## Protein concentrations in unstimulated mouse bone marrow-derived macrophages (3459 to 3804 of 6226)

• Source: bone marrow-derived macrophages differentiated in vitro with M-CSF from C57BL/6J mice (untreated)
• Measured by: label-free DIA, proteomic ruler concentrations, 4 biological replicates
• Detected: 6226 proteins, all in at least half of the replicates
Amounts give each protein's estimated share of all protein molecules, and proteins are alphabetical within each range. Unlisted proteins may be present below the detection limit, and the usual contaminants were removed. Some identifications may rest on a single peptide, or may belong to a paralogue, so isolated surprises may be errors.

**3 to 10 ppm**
• Mth938 domain-containing protein (Aamdc)
• sn-1-specific diacylglycerol lipase ABHD11 (Abhd11)
• Phosphatidylserine lipase ABHD16A (Abhd16a)
• (Lyso)-N-acylphosphatidylethanolamine lipase (Abhd4)
• Protein Abitram (Abitram)
• Acyl-Coenzyme A dehydrogenase family, member 12 (Acad12)
• Fatty acid CoA ligase Acsl3 (Acsl3)
• Adenylate cyclase type 7 (Adcy7)
• Alpha-adducin (Add1)
• Arf-GAP with GTPase, ANK repeat and PH domain-containing protein 3 (Agap3)
• 4-alpha-glucanotransferase (Agl)
• A-kinase anchor protein 8 (Akap8)
• AMP deaminase 2 (Ampd2)
• Ankyrin repeat domain-containing protein 13A (Ankrd13a)
• Arginine and glutamate-rich protein 1 (Arglu1)
• Rho GTPase-activating protein 27 (Arhgap27)
• Armadillo repeat-containing X-linked protein 3 (Armcx3)
• Activating signal cointegrator 1 complex subunit 1 (Ascc1)
• Activating signal cointegrator 1 complex subunit 2 (Ascc2)
• Set1/Ash2 histone methyltransferase complex subunit ASH2 (Ash2l)
• Arginyl-tRNA--protein transferase 1 (Ate1)
• Autophagy-related protein 16-1 (Atg16l1)
• Serine-protein kinase ATM (Atm)
• Beta-1,4-galactosyltransferase 1 (B4galt1)
• Bcl2-associated agonist of cell death (Bad)
• Tyrosine-protein kinase BAZ1B (Baz1b)
• BRCA2 and CDKN1A-interacting protein (Bccip)
• Protein bicaudal D homolog 2 (Bicd2)
• Biogenesis of lysosome-related organelles complex 1 subunit 6 (Bloc1s6)
• BMP-2-inducible protein kinase (Bmp2k)
• Ribosome biogenesis protein BOP1 (Bop1)
• Integrator complex assembly factor BRAT1 (Brat1)
• B-TFIID TATA-box-binding protein-associated factor 1 (Btaf1)
• CDK2-associated and cullin domain-containing protein 1 (Cacul1)
• Histone-arginine methyltransferase CARM1 (Carm1)
• Coiled-coil and C2 domain-containing protein 1A (Cc2d1a)
• T-complex protein 1 subunit zeta-2 (Cct6b)
• CD2 antigen cytoplasmic tail-binding protein 2 (Cd2bp2)
• CMRF35-like molecule 8 (Cd300a)
• H-2 class II histocompatibility antigen gamma chain (Cd74)
• CUGBP Elav-like family member 1 (Celf1)
• Centromere protein V (Cenpv)
• Rab proteins geranylgeranyltransferase component A 1 (Chm)
• Charged multivesicular body protein 7 (Chmp7)
• Creatine kinase U-type, mitochondrial (Ckmt1/Ckmt2)
• Battenin (Cln3)
• Lipid scramblase CLPTM1L (Clptm1l)
• Cytochrome c oxidase assembly factor 3 homolog, mitochondrial (Coa3)
• Conserved oligomeric Golgi complex subunit 2 (Cog2)
• Component of oligomeric Golgi complex 3 (Cog3)
• Cytochrome c oxidase copper chaperone (Cox17)
• Cytochrome c oxidase subunit 7A2, mitochondrial (Cox7a2)
• Cytokine receptor-like factor 2 (Crlf2)
• Quinone oxidoreductase-like protein 2 (Cryzl2)
• Carboxy-terminal domain RNA polymerase II polypeptide A small phosphatase 1 (Ctdsp1)
• Copper homeostasis protein cutC homolog (Cutc)
• Spliceosome-associated protein CWC15 homolog (Cwc15)
• Cysteine and histidine-rich protein 1 (Cyhr1)
• DDB1- and CUL4-associated factor 7 (Dcaf7)
• DDB1- and CUL4-associated factor 8 (Dcaf8)
• Triacylglycerol hydrolase DDHD2 (Ddhd2)
• Probable ATP-dependent RNA helicase DDX47 (Ddx47)
• Peroxisomal 2,4-dienoyl-CoA reductase [(3E)-enoyl-CoA-producing] (Decr2)
• Polyprenol dehydrogenase (Dhrsx)
• ATP-dependent RNA helicase DHX29 (Dhx29)
• DIS3-like exonuclease 2 (Dis3l2)
• Dynein, axonemal, heavy chain 11 (Dnah11)
• DnaJ homolog subfamily C member 1 (Dnajc1)
• DNA (cytosine-5)-methyltransferase 3A (Dnmt3a)
• Dedicator of cytokinesis protein 11 (Dock11)
• Dolichol-phosphate mannosyltransferase subunit 3 (Dpm3)
• Enhancer of mRNA-decapping protein 3 (Edc3)
• Protein EFR3 homolog A (Efr3a)
• Eukaryotic translation initiation factor 2D (Eif2d)
• Elongator complex protein 2 (Elp2)
• Echinoderm microtubule-associated protein-like 3 (Eml3)
• Echinoderm microtubule-associated protein-like 4 (Eml4)
• Endonuclease G, mitochondrial (Endog)
• Ergosterol biosynthetic protein 28 homolog (Erg28)
• Electron transfer flavoprotein regulatory factor 1 (Etfrf1)
• Exosome complex component 10 (Exosc10)
• Exosome complex exonuclease RRP42 (Exosc7)
• Oxaloacetate tautomerase Fahd2a, mitochondrial (Fahd2a)
• Protein FAM76B (Fam76b)
• Fatty acyl-CoA reductase 1 (Far1)
• Fibulin-1 (Fbln1)
• Fibrillin-1 (Fbn1)
• F-box only protein 22 (Fbxo22)
• Fibrinogen beta chain (Fgb)
• FYVE, RhoGEF and PH domain-containing protein 4 (Fgd4)
• Tyrosine-protein kinase Fgr (Fgr)
• FAD synthase (Flad1)
• UAP56-interacting factor (Fyttd1)
• Golgi-specific brefeldin A-resistance guanine nucleotide exchange factor 1 (Gbf1)
• Guanylate-binding protein 5 (Gbp5)
• 2-amino-3-ketobutyrate coenzyme A ligase, mitochondrial (Gcat)
• Guided entry of tail-anchored proteins factor 1 (Get1)
• Gamma-glutamylcyclotransferase (Ggct)
• Golgi-associated plant pathogenesis-related protein 1 (Glipr2)
• GMP reductase 1 (Gmpr)
• Nucleolar GTP-binding protein 2 (Gnl2)
• Golgin subfamily A member 2 (Golga2)
• Gephyrin (Gphn)
• G-protein coupled receptor 84 (Gpr84)
• Glutathione S-transferase A3 (Gsta3)
• Glutathione S-transferase theta-2 (Gstt2)
• General transcription factor II-I (Gtf2i)
• Hepatoma-derived growth factor-related protein 2 (Hdgfl2)
• Haloacid dehalogenase-like hydrolase domain-containing 5 (Hdhd5)
• HEAT repeat-containing protein 5A (Heatr5a)
• Hereditary hemochromatosis protein homolog (Hfe)
• Histone PARylation factor 1 (Hpf1)
• Hydroxysteroid dehydrogenase-like protein 2 (Hsdl2)
• Heat shock 70 kDa protein 13 (Hspa13)
• Huntingtin (Htt)
• Voltage-gated hydrogen channel 1 (Hvcn1)
• Integrin-linked kinase-associated serine/threonine phosphatase 2C (Ilkap)
• U3 small nucleolar ribonucleoprotein protein IMP3 (Imp3)
• Inositol polyphosphate 5-phosphatase K (Inpp5k)
• Interferon regulatory factor 2 (Irf2)
• Interferon regulatory factor 3 (Irf3)
• E3 ubiquitin-protein ligase Itchy (Itch)
• Inter alpha-trypsin inhibitor, heavy chain 4 (Itih4)
• E3 ubiquitin-protein ligase KCMF1 (Kcmf1)
• Uncharacterized protein KIAA2013 (Kiaa2013)
• Kinesin light chain 4 (Klc4)
• Keratin, type I cytoskeletal 19 (Krt19)
• La-related protein 7 (Larp7)
• Ribosomal biogenesis protein LAS1L (Las1l)
• Lysocardiolipin acyltransferase 1 (Lclat1)
• Inner nuclear membrane protein Man1 (Lemd3)
• Phospholysine phosphohistidine inorganic pyrophosphate phosphatase (Lhpp)
• Protein lin-7 homolog C (Lin7c)
• Hormone-sensitive lipase (Lipe)
• VIP36-like protein (Lman2l)
• Leucine-rich repeat and calponin homology domain-containing protein 1 (Lrch1)
• DISP complex protein LRCH3 (Lrch3)
• Leucine-rich melanocyte differentiation-associated protein (Lrmda)
• Leucine-rich repeat-containing protein 28 (Lrrc28)
• Lanosterol synthase (Lss)
• ADP-ribose glycohydrolase MACROD1 (Macrod1)
• m-AAA protease-interacting protein 1, mitochondrial (Maip1)
• Mannosyl-oligosaccharide 1,2-alpha-mannosidase IA (Man1a1)
• Map4k4 protein (Map4k4)
• Protein max (Max)
• Muscleblind-like protein 2 (Mbnl2)
• Methyl-CpG-binding protein 2 (Mecp2)
• Lysosomal dipeptide transporter MFSD1 (Mfsd1)
• Alpha-1,6-mannosyl-glycoprotein 2-beta-N-acetylglucosaminyltransferase (Mgat2)
• Migration and invasion enhancer 1 (Mien1)
• Allergin-1 (Milr1)
• Ubiquitin carboxyl-terminal hydrolase MINDY-3 (Mindy3)
• Malonyl-CoA decarboxylase, mitochondrial (Mlycd)
• MOB kinase activator 3A (Mob3a)
• Mortality factor 4-like protein 1 (Morf4l1)
• Myosin phosphatase Rho-interacting protein (Mprip)
• Mitochondrial inner membrane protein Mpv17 (Mpv17)
• Large ribosomal subunit protein uL1m (Mrpl1)
• Large ribosomal subunit protein bL19m (Mrpl19)
• Large ribosomal subunit protein bL20m (Mrpl20)
• Large ribosomal subunit protein bL28m (Mrpl28)
• Large ribosomal subunit protein mL62 (Mrpl58)
• Small ribosomal subunit protein uS15m (Mrps15)
• Large ribosomal subunit protein mL65 (Mrps30)
• Small ribosomal subunit protein mS31 (Mrps31)
• Small ribosomal subunit protein uS5m (Mrps5)
• Ribosome-recycling factor, mitochondrial (Mrrf)
• MS4A4C protein (Ms4a4c)
• ATP synthase F(0) complex subunit a (Mtatp6)
• Myosin-14 (Myh14)
• SOSS complex subunit B1 (Nabp2)
• Baculoviral IAP repeat-containing protein 1b (Naip2)
• Neurobeachin-like protein 2 (Nbeal2)
• Protein NDRG3 (Ndrg3)
• NADH dehydrogenase [ubiquinone] 1 beta subcomplex subunit 1 (Ndufb1)
• Negative elongation factor B (Nelfb)
• NACHT, LRR and PYD domains-containing protein 3 (Nlrp3)
• NLR family member X1 (Nlrx1)
• Nucleolar and coiled-body phosphoprotein 1 (Nolc1)
• Glucocorticoid receptor (Nr3c1)
• Nurim (Nrm)
• Neuropilin-2 (Nrp2)
• Ribosome biogenesis protein NSA2 homolog (Nsa2)
• Protein N-terminal asparagine amidohydrolase (Ntan1)
• Iron-sulfur cluster transfer protein NUBPL (Nubpl)
• Diphosphoinositol polyphosphate phosphohydrolase 1 (Nudt3)
• Nuclear pore complex protein Nup107 (Nup107)
• Nuclear pore complex protein Nup153 (Nup153)
• Nuclear pore complex protein Nup88 (Nup88)
• Nuclear RNA export factor 1 (Nxf1)
• ORM1-like protein 1 (Ormdl1)
• Prolyl 4-hydroxylase subunit alpha-2 (P4ha2)
• Platelet-activating factor acetylhydrolase 2, cytoplasmic (Pafah2)
• Pre-B-cell leukemia transcription factor-interacting protein 1 (Pbxip1)
• Prenylcysteine oxidase 1-like (Pcyox1l)
• Ethanolamine-phosphate cytidylyltransferase (Pcyt2)
• Pyruvate dehydrogenase phosphatase regulatory subunit, mitochondrial (Pdpr)
• Sister chromatid cohesion protein PDS5 homolog B (Pds5b)
• Protein PET117 homolog, mitochondrial (Pet117)
• Peroxisomal targeting signal 1 receptor (Pex5)
• 6-phosphofructo-2-kinase/fructose-2,6-bisphosphatase 4 (Pfkfb4)
• Geranylgeranyl transferase type-1 subunit beta (Pggt1b)
• Phosphoglycerate kinase 2 (Pgk2)
• CDP-diacylglycerol--glycerol-3-phosphate 3-phosphatidyltransferase, mitochondrial (Pgs1)
• PHD finger protein 23 (Phf23)
• PH-interacting protein (Phip)
• Phytanoyl-CoA dioxygenase domain-containing protein 1 (Phyhd1)
• Phosphatidylinositol 4,5-bisphosphate 3-kinase catalytic subunit delta isoform (Pik3cd)
• Phosphatidylinositol 4,5-bisphosphate 3-kinase catalytic subunit gamma isoform (Pik3cg)
• Phospholipase A and acyltransferase 3 (Plaat3)
• Pleckstrin homology domain-containing family O member 1 (Plekho1)
• Plexin-A1 (Plxna1)
• DNA polymerase delta subunit 2 (Pold2)
• Liprin-beta-1 (Ppfibp1)
• Peptidyl-prolyl cis-trans isomerase F, mitochondrial (Ppif)
• E3 ubiquitin-protein ligase PPP1R11 (Ppp1r11)
• Serine/threonine-protein phosphatase 2A catalytic subunit beta isoform (Ppp2cb)
• Serine/threonine-protein phosphatase 4 regulatory subunit 3A (Ppp4r3a)
• cAMP-dependent protein kinase type II-beta regulatory subunit (Prkar2b)
• Protein kinase C eta type (Prkch)
• PH and SEC7 domain-containing protein 4 (Psd4)
• PC4 and SFRS1-interacting protein (Psip1)
• Proline-serine-threonine phosphatase-interacting protein 2 (Pstpip2)
• Small ribosomal subunit protein mS39 (Ptcd3)
• Phosphatidylserine synthase 1 (Ptdss1)
• N-acetyltaurine hydrolase (Pter)
• Tyrosine-protein phosphatase non-receptor type 9 (Ptpn9)
• Pumilio homolog 2 (Pum2)
• Pseudouridylate synthase 1 homolog (Pus1)
• Uncharacterized protein CXorf38 homolog (Q8C5K5)
• Rab GTPase-binding effector protein 1 (Rabep1)
• Geranylgeranyl transferase type-2 subunit beta (Rabggtb)
• Ran-binding protein 10 (Ranbp10)
• Probable arginine--tRNA ligase, mitochondrial (Rars2)
• RanBP-type and C3HC4-type zinc finger-containing protein 1 (Rbck1)
• Reticulocalbin-3 (Rcn3)
• Retinol dehydrogenase 14 (Rdh14)
• Receptor expression-enhancing protein 6 (Reep6)
• Reticulophagy regulator 2 (Retreg2)
• Replication factor C subunit 3 (Rfc3)
• Regulator of G-protein signaling 18 (Rgs18)
• RAB7A-interacting MON1-CCZ1 complex subunit 1 (Rimoc1)
• Regulator of MON1-CCZ1 complex (Rmc1)
• Regulator of microtubule dynamics protein 3 (Rmdn3)
• Ribonuclease H2 subunit B (Rnaseh2b)
• Ribonuclease H2 subunit C (Rnaseh2c)
• E3 ubiquitin-protein ligase RNF126 (Rnf126)
• E3 ubiquitin-protein ligase RNF14 (Rnf14)
• E3 ubiquitin-protein ligase RNF31 (Rnf31)
• Replication protein A 14 kDa subunit (Rpa3)
• Large ribosomal subunit protein eL37 (Rpl37)
• Ribonuclease P protein subunit p25-like protein (Rpp25l)
• Regulatory-associated protein of mTOR (Rptor)
• GTP-binding protein RAD (Rrad)
• Ribosomal RNA processing protein 1 homolog A (Rrp1)
• U3 small nucleolar RNA-interacting protein 2 (Rrp9)
• Replication termination factor 2 (Rtf2)
• RUN and FYVE domain-containing protein 2 (Rufy2)
• Serum amyloid A-3 protein (Saa3)
• Store-operated calcium entry-associated regulatory factor (Saraf)
• Semaphorin-4B (Sema4b)
• Sphingosine-1-phosphate phosphatase 1 (Sgpp1)
• Nucleotide exchange factor SIL1 (Sil1)
• SLAIN motif-containing protein 2 (Slain2)
• Solute carrier family 12 member 4 (Slc12a4)
• Monocarboxylate transporter 10 (Slc16a10)
• Sialin (Slc17a5)
• Solute carrier family 23 member 2 (Slc23a2)
• Mitochondrial thiamine pyrophosphate carrier (Slc25a19)
• Protein SLC31A2 (Slc31a2)
• UDP-N-acetylglucosamine transporter (Slc35a3)
• Solute carrier family 35 member B1 (Slc35b1)
• Sodium-coupled neutral amino acid transporter 7 (Slc38a7)
• Zinc transporter ZIP11 (Slc39a11)
• Zinc transporter SLC39A7 (Slc39a7)
• Solute carrier family 49 member 4 (Slc49a4)
• Schlafen family member 1 (Slfn1)
• Schlafen family member 2 (Slfn2)
• Guanine nucleotide exchange protein SMCR8 (Smcr8)
• Sphingomyelin phosphodiesterase 2 (Smpd2)
• Sphingomyelin phosphodiesterase 4 (Smpd4)
• Sorting nexin-15 (Snx15)
• Sorting nexin-24 (Snx24)
• Protein SON (Son)
• Sp140 nuclear body protein (Sp140)
• Sperm-associated antigen 7 (Spag7)
• SRSF protein kinase 1 (Srpk1)
• Translocon-associated protein subunit beta (Ssr2)
• Double-stranded RNA-binding protein Staufen homolog 1 (Stau1)
• STEAP1 protein (Steap1)
• Striatin-3 (Strn3)
• Syntaxin-11 (Stx11)
• Syntaxin-16 (Stx16)
• Syntaxin-18 (Stx18)
• Syntaxin-2 (Stx2)
• Syntaxin-binding protein 5 (Stxbp5)
• Nesprin-3 (Syne3)
• TGF-beta-activated kinase 1 and MAP3K7-binding protein 1 (Tab1)
• TAF15 RNA polymerase II, TATA box binding protein (TBP)-associated factor (Taf15)
• TBC1 domain family member 1 (Tbc1d1)
• TATA box-binding protein-like 1 (Tbpl1)
• FAST kinase domain-containing protein 4 (Tbrg4)
• Tectonin beta-propeller repeat-containing protein 1 (Tecpr1)
• Tuftelin-interacting protein 11 (Tfip11)
• THO complex subunit 1 (Thoc1)
• THO complex subunit 3 (Thoc3)
• Triokinase/FMN cyclase (Tkfc)
• Toll-like receptor 3 (Tlr3)
• Transmembrane 9 superfamily member 1 (Tm9sf1)
• Transmembrane emp24 domain-containing protein 1 (Tmed1)
• Transmembrane protein 87A (Tmem87a)
• Transmembrane protein with metallophosphoesterase domain (Tmppe)
• Thiol S-methyltransferase TMT1B (Tmt1b)
• Thioredoxin-related transmembrane protein 2 (Tmx2)
• Transportin-2 (Tnpo2)
• Cdc42-interacting protein 4 (Trip10)
• Pachytene checkpoint protein 2 homolog (Trip13)
• tRNA methyltransferase 10 homolog C (Trmt10c)
• Tetraspanin-31 (Tspan31)
• Thiosulfate sulfurtransferase/rhodanese-like domain-containing protein 3 (Tstd3)
• Ubiquitin-associated and SH3 domain-containing protein B (Ubash3b)
• Ubiquitin-conjugating enzyme E2 B (Ube2b)
• Ubiquitin-conjugating enzyme E2 G1 (Ube2g1)
• Ubiquitin domain-containing protein UBFD1 (Ubfd1)
• Ubiquitin-like domain-containing CTD phosphatase 1 (Ublcp1)
• Upstream-binding protein 1 (Ubp1)
• U6 snRNA phosphodiesterase 1 (Usb1)
• UV radiation resistance-associated protein (Uvrag)
• Vesicle-associated membrane protein 2 (Vamp2)
• Vacuolar protein sorting-associated protein 37C (Vps37c)
• V-type immunoglobulin domain-containing suppressor of T-cell activation (Vsir)
• von Willebrand factor A domain-containing protein 8 (Vwa8)
• WD repeat and FYVE domain-containing protein 1 (Wdfy1)
• WD repeat and FYVE domain-containing protein 3 (Wdfy3)
• WD repeat-containing protein 44 (Wdr44)
• WD repeat domain phosphoinositide-interacting protein 2 (Wipi2)
• NEDD4-like E3 ubiquitin-protein ligase WWP2 (Wwp2)
• 5'-3' exoribonuclease 1 (Xrn1)
• Xylosyltransferase 2 (Xylt2)
• YLP motif-containing protein 1 (Ylpm1)
• Transcriptional repressor protein YY1 (Yy1)
• AN1-type zinc finger protein 2B (Zfand2b)
• Zinc finger protein 22 (Znf22)
• Zinc finger protein 330 (Znf330)
• Cytoplasmic 60S subunit biogenesis factor ZNF622 (Znf622)
• NFX1-type zinc finger-containing protein 1 (Znfx1)